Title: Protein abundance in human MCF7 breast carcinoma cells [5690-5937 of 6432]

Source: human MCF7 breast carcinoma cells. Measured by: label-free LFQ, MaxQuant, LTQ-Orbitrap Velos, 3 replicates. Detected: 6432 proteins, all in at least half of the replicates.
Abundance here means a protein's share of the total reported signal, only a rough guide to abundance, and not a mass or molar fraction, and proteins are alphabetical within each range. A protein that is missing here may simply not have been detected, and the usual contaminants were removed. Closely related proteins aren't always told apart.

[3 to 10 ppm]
- AAK1, AP2-associated protein kinase 1 [Q2M2I8]
- ABCD1, ATP-binding cassette sub-family D member 1 [P33897]
- ABHD2, Monoacylglycerol lipase ABHD2 [P08910]
- ACAD10, Acyl-CoA dehydrogenase family member 10 [Q6JQN1]
- ACAD8, Isobutyryl-CoA dehydrogenase, mitochondrial [Q9UKU7]
- ACADS, Short-chain specific acyl-CoA dehydrogenase, mitochondrial [P16219]
- ACYP1, Acylphosphatase-1 [P07311]
- AIG1, Androgen-induced gene 1 protein [Q9NVV5]
- ALKBH6, Probable RNA/DNA demethylase ALKBH6 [Q3KRA9]
- ALS2, Alsin [Q96Q42]
- AMBRA1, Activating molecule in BECN1-regulated autophagy protein 1 [Q9C0C7]
- AMPD3, AMP deaminase 3 [Q01432]
- ANKRD13A, Ankyrin repeat domain-containing protein 13A [Q8IZ07]
- ANTXR1, Anthrax toxin receptor 1 [Q9H6X2]
- ARG2, Arginase-2, mitochondrial [P78540]
- ARHGAP27, Rho GTPase-activating protein 27 [Q6ZUM4]
- ARHGEF26, Rho guanine nucleotide exchange factor 26 [Q96DR7]
- ARPIN, Arpin [Q7Z6K5]
- ATG4A, Cysteine protease ATG4A [Q8WYN0]
- BAG4, BAG family molecular chaperone regulator 4 [O95429]
- BCL11B, B-cell lymphoma/leukemia 11B [Q9C0K0]
- BNIP3L, BCL2/adenovirus E1B 19 kDa protein-interacting protein 3-like [O60238]
- BRPF3, Bromodomain and PHD finger-containing protein 3 [Q9ULD4]
- C2orf49, Ashwin [Q9BVC5]
- CAB39L, Calcium-binding protein 39-like [Q9H9S4]
- CAMK1, Calcium/calmodulin-dependent protein kinase type 1 [Q14012]
- CASZ1, Zinc finger protein castor homolog 1 [Q86V15]
- CCDC186, Coiled-coil domain-containing protein 186 [Q7Z3E2]
- CCND1, G1/S-specific cyclin-D1 [P24385]
- CCNYL1, Cyclin-Y-like protein 1 [Q8N7R7]
- CD74, HLA class II histocompatibility antigen gamma chain [P04233]
- CEP43, Centrosomal protein 43 [O95684]
- CHCHD6, MICOS complex subunit MIC25 [Q9BRQ6]
- CHD9, Chromodomain-helicase-DNA-binding protein 9 [Q3L8U1]
- CHKA, Choline kinase alpha [P35790]
- CLMN, Calmin [Q96JQ2]
- CLN3, Battenin [Q13286]
- COMMD1, COMM domain-containing protein 1 [Q8N668]
- COQ6, Ubiquinone biosynthesis monooxygenase COQ6, mitochondrial [Q9Y2Z9]
- CPM, Carboxypeptidase M [P14384]
- CRIPT, Cysteine-rich PDZ-binding protein [Q9P021]
- CRYBG3, Very large A-kinase anchor protein [Q68DQ2]
- CSTF2T, Cleavage stimulation factor subunit 2 tau variant [Q9H0L4]
- CTDSPL, CTD small phosphatase-like protein [O15194]
- DCAF6, DDB1- and CUL4-associated factor 6 [Q58WW2]
- DENND11, DENN domain-containing protein 11 [A4D1U4]
- DGCR8, Microprocessor complex subunit DGCR8 [Q8WYQ5]
- DMAC2, Distal membrane-arm assembly complex protein 2 [Q9NW81]
- DMAC2L, ATP synthase subunit s, mitochondrial [Q99766]
- DMXL2, DmX-like protein 2 [Q8TDJ6]
- DNAJB4, DnaJ homolog subfamily B member 4 [Q9UDY4]
- DNAJC15, DnaJ homolog subfamily C member 15 [Q9Y5T4]
- DSN1, Kinetochore-associated protein DSN1 homolog [Q9H410]
- DTWD1, tRNA-uridine aminocarboxypropyltransferase 1 [Q8N5C7]
- DVL1/DVL1P1, Segment polarity protein dishevelled homolog DVL-1 [O14640]
- EIF2AK1, Eukaryotic translation initiation factor 2-alpha kinase 1 [Q9BQI3]
- EIF2AK3, Eukaryotic translation initiation factor 2-alpha kinase 3 [Q9NZJ5]
- EML1, Echinoderm microtubule-associated protein-like 1 [O00423]
- ENO3, Beta-enolase [P13929]
- EPHX2, Bifunctional epoxide hydrolase 2 [P34913]
- EXOG, Nuclease EXOG, mitochondrial [Q9Y2C4]
- FA2H, Fatty acid 2-hydroxylase [Q7L5A8]
- FAM234B, Protein FAM234B [A2RU67]
- FBXO38, F-box only protein 38 [Q6PIJ6]
- FBXO9, F-box only protein 9 [Q9UK97]
- FBXW5, F-box/WD repeat-containing protein 5 [Q969U6]
- FRA10AC1, Protein FRA10AC1 [Q70Z53]
- GABPB1, GA-binding protein subunit beta-1 [Q06547]
- GAMT, Guanidinoacetate N-methyltransferase [Q14353]
- GATC, Glutamyl-tRNA(Gln) amidotransferase subunit C, mitochondrial [O43716]
- GCFC2, Intron Large complex component GCFC2 [P16383]
- GDE1, Glycerophosphodiester phosphodiesterase 1 [Q9NZC3]
- GFRA1, GDNF family receptor alpha-1 [P56159]
- GMEB2, Glucocorticoid modulatory element-binding protein 2 [Q9UKD1]
- GPR180, Integral membrane protein GPR180 [Q86V85]
- GRK5, G protein-coupled receptor kinase 5 [P34947]
- GULP1, PTB domain-containing engulfment adapter protein 1 [Q9UBP9]
- GXYLT1, Glucoside xylosyltransferase 1 [Q4G148]
- HAUS5, HAUS augmin-like complex subunit 5 [O94927]
- HEMK2, Methyltransferase HEMK2 [Q9Y5N5]
- HJURP, Holliday junction recognition protein [Q8NCD3]
- HMGN5, High mobility group nucleosome-binding domain-containing protein 5 [P82970]
- HSPG2, Basement membrane-specific heparan sulfate proteoglycan core protein [P98160]
- HYCC1, Hyccin [Q9BYI3]
- IFT81, Intraflagellar transport protein 81 homolog [Q8WYA0]
- IL12RB1, Interleukin-12 receptor subunit beta-1 [P42701]
- ING1, Inhibitor of growth protein 1 [Q9UK53]
- IRF5, Interferon regulatory factor 5 [Q13568]
- ISCU, Iron-sulfur cluster assembly enzyme ISCU [Q9H1K1]
- ISG20, Interferon-stimulated gene 20 kDa protein [Q96AZ6]
- KANSL3, KAT8 regulatory NSL complex subunit 3 [Q9P2N6]
- KCTD12, BTB/POZ domain-containing protein KCTD12 [Q96CX2]
- KCTD9, BTB/POZ domain-containing protein KCTD9 [Q7L273]
- KDM3A, Lysine-specific demethylase 3A [Q9Y4C1]
- KIAA0319L, Dyslexia-associated protein KIAA0319-like protein [Q8IZA0]
- KIAA0513, Uncharacterized protein KIAA0513 [O60268]
- KIAA1217, Sickle tail protein homolog [Q5T5P2]
- KIF14, Kinesin-like protein KIF14 [Q15058]
- KLHDC3, Kelch domain-containing protein 3 [Q9BQ90]
- KLHL42, Kelch-like protein 42 [Q9P2K6]
- KLHL7, Kelch-like protein 7 [Q8IXQ5]
- LENG1, Leukocyte receptor cluster member 1 [Q96BZ8]
- LIMK1, LIM domain kinase 1 [P53667]
- LMCD1, LIM and cysteine-rich domains protein 1 [Q9NZU5]
- MANEA, Glycoprotein endo-alpha-1,2-mannosidase [Q5SRI9]
- MAP3K2, Mitogen-activated protein kinase kinase kinase 2 [Q9Y2U5]
- MAP9, Microtubule-associated protein 9 [Q49MG5]
- MAPRE3, Microtubule-associated protein RP/EB family member 3 [Q9UPY8]
- MCRIP2, MAPK regulated corepressor interacting protein 2 [Q9BUT9]
- MED30, Mediator of RNA polymerase II transcription subunit 30 [Q96HR3]
- MED8, Mediator of RNA polymerase II transcription subunit 8 [Q96G25]
- Mgu, Uroporphyrinogen-III synthase [P10746]
- MIER2, Mesoderm induction early response protein 2 [Q8N344]
- MKNK1, MAP kinase-interacting serine/threonine-protein kinase 1 [Q9BUB5]
- MNT, Max-binding protein MNT [Q99583]
- MROH1, Maestro heat-like repeat-containing protein family member 1 [Q8NDA8]
- MSL1, Male-specific lethal 1 homolog [Q68DK7]
- MT-ND5, NADH-ubiquinone oxidoreductase chain 5 [P03915]
- MTARC1, Mitochondrial amidoxime-reducing component 1 [Q5VT66]
- MTARC2, Mitochondrial amidoxime reducing component 2 [Q969Z3]
- MYL6B, Myosin light chain 6B [P14649]
- MYO9A, Unconventional myosin-IXa [B2RTY4]
- N4BP1, NEDD4-binding protein 1 [O75113]
- NADK, NAD kinase [O95544]
- NAPRT, Nicotinate phosphoribosyltransferase [Q6XQN6]
- NARF, Nuclear prelamin A recognition factor [Q9UHQ1]
- NAT14, Probable N-acetyltransferase 14 [Q8WUY8]
- NEO1, Neogenin [Q92859]
- NKAPD1, Uncharacterized protein NKAPD1 [Q6ZUT1]
- NR3C1, Glucocorticoid receptor [P04150]
- NUBPL, Iron-sulfur cluster transfer protein NUBPL [Q8TB37]
- NUDT14, Uridine diphosphate glucose pyrophosphatase NUDT14 [O95848]
- OSCP1, Protein OSCP1 [Q8WVF1]
- OTULINL, Inactive ubiquitin thioesterase OTULINL [Q9NUU6]
- PANK3, Pantothenate kinase 3 [Q9H999]
- PBX1, Pre-B-cell leukemia transcription factor 1 [P40424]
- PCMTD1, Protein-L-isoaspartate O-methyltransferase domain-containing protein 1 [Q96MG8]
- PDK1, [Pyruvate dehydrogenase (acetyl-transferring)] kinase isozyme 1, mitochondrial [Q15118]
- PDK2, [Pyruvate dehydrogenase (acetyl-transferring)] kinase isozyme 2, mitochondrial [Q15119]
- PDRG1, p53 and DNA damage-regulated protein 1 [Q9NUG6]
- PECR, Peroxisomal trans-2-enoyl-CoA reductase [Q9BY49]
- PGK2, Phosphoglycerate kinase 2 [P07205]
- PIGA, Phosphatidylinositol N-acetylglucosaminyltransferase subunit A [P37287]
- PLCD1, 1-phosphatidylinositol 4,5-bisphosphate phosphodiesterase delta-1 [P51178]
- PMS1, PMS1 protein homolog 1 [P54277]
- POLI, DNA polymerase iota [Q9UNA4]
- PPP3CC, Serine/threonine-protein phosphatase 2B catalytic subunit gamma isoform [P48454]
- PRKAG2, 5'-AMP-activated protein kinase subunit gamma-2 [Q9UGJ0]
- PRKCH, Protein kinase C eta type [P24723]
- PSD3, PH and SEC7 domain-containing protein 3 [Q9NYI0]
- PTOV1, Prostate tumor-overexpressed gene 1 protein [Q86YD1]
- PTPN13, Tyrosine-protein phosphatase non-receptor type 13 [Q12923]
- PTPRA, Receptor-type tyrosine-protein phosphatase alpha [P18433]
- PTPRJ, Receptor-type tyrosine-protein phosphatase eta [Q12913]
- PUS10, tRNA pseudouridine synthase Pus10 [Q3MIT2]
- PWWP2A, PWWP domain-containing protein 2A [Q96N64]
- R3HCC1, R3H and coiled-coil domain-containing protein 1 [Q9Y3T6]
- RALGAPA2, Ral GTPase-activating protein subunit alpha-2 [Q2PPJ7]
- RAP1GAP, Rap1 GTPase-activating protein 1 [P47736]
- RAP1GAP2, Rap1 GTPase-activating protein 2 [Q684P5]
- RBBP8NL, RBBP8 N-terminal-like protein [Q8NC74]
- RBPMS, RNA-binding protein with multiple splicing [Q93062]
- RDH13, Retinol dehydrogenase 13 [Q8NBN7]
- RHOB, Rho-related GTP-binding protein RhoB [P62745]
- RIGI, Antiviral innate immune response receptor RIG-I [O95786]
- RIPOR2, Rho family-interacting cell polarization regulator 2 [Q9Y4F9]
- RNASEL, 2-5A-dependent ribonuclease [Q05823]
- RNF13, E3 ubiquitin-protein ligase RNF13 [O43567]
- RNF2, E3 ubiquitin-protein ligase RING2 [Q99496]
- RNFT1, E3 ubiquitin-protein ligase RNFT1 [Q5M7Z0]
- RP2, Protein XRP2 [O75695]
- RPUSD3, Mitochondrial mRNA pseudouridine synthase RPUSD3 [Q6P087]
- RPUSD4, Pseudouridylate synthase RPUSD4, mitochondrial [Q96CM3]
- RRAGA, Ras-related GTP-binding protein A [Q7L523]
- RSAD1, Radical S-adenosyl methionine domain-containing protein 1, mitochondrial [Q9HA92]
- RTN4IP1, NAD(P)H oxidoreductase RTN4IP1, mitochondrial [Q8WWV3]
- RUFY2, RUN and FYVE domain-containing protein 2 [Q8WXA3]
- RUNDC1, RUN domain-containing protein 1 [Q96C34]
- SCAF1, Splicing factor, arginine/serine-rich 19 [Q9H7N4]
- SDC4, Syndecan-4 [P31431]
- SDHAF4, Succinate dehydrogenase assembly factor 4, mitochondrial [Q5VUM1]
- SDR39U1, Epimerase family protein SDR39U1 [Q9NRG7]
- SEL1L3, Protein sel-1 homolog 3 [Q68CR1]
- SELENOH, Selenoprotein H [Q8IZQ5]
- SELENON, Selenoprotein N [Q9NZV5]
- SENP2, Sentrin-specific protease 2 [Q9HC62]
- SERPINE1, Plasminogen activator inhibitor 1 [P05121]
- SESN2, Sestrin-2 [P58004]
- SFMBT1, Scm-like with four MBT domains protein 1 [Q9UHJ3]
- SHANK2, SH3 and multiple ankyrin repeat domains protein 2 [Q9UPX8]
- SHQ1, Protein SHQ1 homolog [Q6PI26]
- SHROOM2, Protein Shroom2 [Q13796]
- SKP2, S-phase kinase-associated protein 2 [Q13309]
- SLC25A33, Solute carrier family 25 member 33 [Q9BSK2]
- SLC39A10, Zinc transporter ZIP10 [Q9ULF5]
- SLC66A3, Solute carrier family 66 member 3 [Q8N755]
- SLC9A7, Sodium/hydrogen exchanger 7 [Q96T83]
- SMG9, Nonsense-mediated mRNA decay factor SMG9 [Q9H0W8]
- SMYD3, Histone-lysine N-methyltransferase SMYD3 [Q9H7B4]
- SNAP47, Synaptosomal-associated protein 47 [Q5SQN1]
- SNAPC4, snRNA-activating protein complex subunit 4 [Q5SXM2]
- SNX21, Sorting nexin-21 [Q969T3]
- TAB2, TGF-beta-activated kinase 1 and MAP3K7-binding protein 2 [Q9NYJ8]
- TADA2B, Transcriptional adapter 2-beta [Q86TJ2]
- TAF3, Transcription initiation factor TFIID subunit 3 [Q5VWG9]
- TBC1D1, TBC1 domain family member 1 [Q86TI0]
- TBC1D9, TBC1 domain family member 9 [Q6ZT07]
- TECPR1, Tectonin beta-propeller repeat-containing protein 1 [Q7Z6L1]
- TENT4B, Terminal nucleotidyltransferase 4B [Q8NDF8]
- TGFB1, Transforming growth factor beta-1 proprotein [P01137]
- TGOLN2, Trans-Golgi network integral membrane protein 2 [O43493]
- THTPA, Thiamine-triphosphatase [Q9BU02]
- TLE1, Transducin-like enhancer protein 1 [Q04724]
- TMBIM6, Bax inhibitor 1 [P55061]
- TMC4, Voltage-gated chloride channel TMC4 [Q7Z404]
- TMEM223, Transmembrane protein 223 [A0PJW6]
- TMEM51, Transmembrane protein 51 [Q9NW97]
- TMEM65, Transmembrane protein 65 [Q6PI78]
- TRPT1, tRNA 2'-phosphotransferase 1 [Q86TN4]
- TSPAN4, Tetraspanin-4 [O14817]
- TTC13, Tetratricopeptide repeat protein 13 [Q8NBP0]
- TTC7B, Tetratricopeptide repeat protein 7B [Q86TV6]
- TTI1, TELO2-interacting protein 1 homolog [O43156]
- TXNL4B, Thioredoxin-like protein 4B [Q9NX01]
- UBE2J2, Ubiquitin-conjugating enzyme E2 J2 [Q8N2K1]
- UNC13B, Protein unc-13 homolog B [O14795]
- UNC93B1, Protein unc-93 homolog B1 [Q9H1C4]
- UXT, Protein UXT [Q9UBK9]
- VEZF1, Vascular endothelial zinc finger 1 [Q14119]
- VPS37B, Vacuolar protein sorting-associated protein 37B [Q9H9H4]
- VPS72, Vacuolar protein sorting-associated protein 72 homolog [Q15906]
- WDR83, WD repeat domain-containing protein 83 [Q9BRX9]
- WDR91, WD repeat-containing protein 91 [A4D1P6]
- WDSUB1, WD repeat, SAM and U-box domain-containing protein 1 [Q8N9V3]
- WNK2, Serine/threonine-protein kinase WNK2 [Q9Y3S1]
- WWC2, Protein WWC2 [Q6AWC2]
- XYLB, Xylulose kinase [O75191]
- YIF1B, Protein YIF1B [Q5BJH7]
- ZBED1, E3 SUMO-protein ligase ZBED1 [O96006]
- ZBED4, Zinc finger BED domain-containing protein 4 [O75132]
- ZDHHC17, Palmitoyltransferase ZDHHC17 [Q8IUH5]
- ZFC3H1, Zinc finger C3H1 domain-containing protein [O60293]
- ZKSCAN4, Zinc finger protein with KRAB and SCAN domains 4 [Q969J2]
- ZNF24, Zinc finger protein 24 [P17028]
- ZNF511, Zinc finger protein 511 [Q8NB15]
- ZNF574, Zinc finger protein 574 [Q6ZN55]
- ZNF618, Zinc finger protein 618 [Q5T7W0]
- ZNF845, Zinc finger protein 845 [Q96IR2]